## Proteasome inhibition with bortezomib in resting human naive T cells

Naive T cells from human blood were cultured unstimulated for 24 hours, either with or without the proteasome inhibitor PS-341 (bortezomib). Bortezomib blocks the 26S proteasome, so short-lived proteins that are normally degraded quickly can build up if they are still being synthesised.

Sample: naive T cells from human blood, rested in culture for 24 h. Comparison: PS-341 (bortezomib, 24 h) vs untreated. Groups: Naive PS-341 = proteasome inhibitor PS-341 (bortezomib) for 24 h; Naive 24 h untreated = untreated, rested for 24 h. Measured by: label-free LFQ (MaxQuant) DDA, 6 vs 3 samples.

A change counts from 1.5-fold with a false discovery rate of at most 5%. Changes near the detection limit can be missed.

Of 5350 proteins tested, 20 were higher and 3 lower in “Naive PS-341” than in “Naive 24 h untreated”.

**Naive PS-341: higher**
  HSPB1 Heat shock protein beta-1  60x, 6/6 agree, q=0.0006
  TXNIP Thioredoxin-interacting protein  18x, 6/6 agree, q=0.01
  SARAF Store-operated calcium entry-associated regulatory factor  7x, 6/6 agree, q=0.04
  TMBIM6 Bax inhibitor 1  4.8x, 6/6 agree, q=0.04
  HSPA1B/HSPA1A Heat shock 70 kDa protein 1B  4x, 6/6 agree, q=0.001
  TMEM43 Transmembrane protein 43  2.9x, 6/6 agree, q=0.04
  DNAJA1 DnaJ homolog subfamily A member 1  2.3x, 6/6 agree, q=0.01
  MORF4L1 Mortality factor 4-like protein 1  2.1x, 6/6 agree, q=0.05
  HSPH1 Heat shock protein 105 kDa  2.1x, 6/6 agree, q=0.03

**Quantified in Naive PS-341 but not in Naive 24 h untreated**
  CTNNB1 Catenin beta-1  6/6 replicates
  ELMOD2 ELMO domain-containing protein 2  5/6 replicates
  TSPYL1 Testis-specific Y-encoded-like protein 1  6/6 replicates
  STK17A Serine/threonine-protein kinase 17A  5/6 replicates
  IER5 Immediate early response gene 5 protein  6/6 replicates
  HIF1A Hypoxia-inducible factor 1-alpha  5/6 replicates
  TSPYL2 Testis-specific Y-encoded-like protein 2  5/6 replicates
  IER2 Immediate early response gene 2 protein  6/6 replicates
  MRFAP1 MORF4 family-associated protein 1  5/6 replicates
  HERPUD1 Homocysteine-responsive endoplasmic reticulum-resident ubiquitin-like domain member 1 protein  6/6 replicates
  JUN Transcription factor Jun  5/6 replicates

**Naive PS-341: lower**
  SEMA4D Semaphorin-4D  28x, 5/5 agree, q=0.04
  SPOCK2 Testican-2  21x, 4/4 agree, q=0.04
  SELL L-selectin  6.6x, 6/6 agree, q=0.01

Proteasome inhibition triggers a heat shock response, seen in the rise of HSPB1, HSP70 (HSPA1A/B), HSPH1 and DNAJA1, together with the ER stress protein HERPUD1 and TXNIP. Several classic short-lived proteasome substrates are detected only in treated cells, including HIF1A, JUN, beta-catenin and immediate early proteins such as IER2 and IER5. L-selectin and semaphorin-4D fall.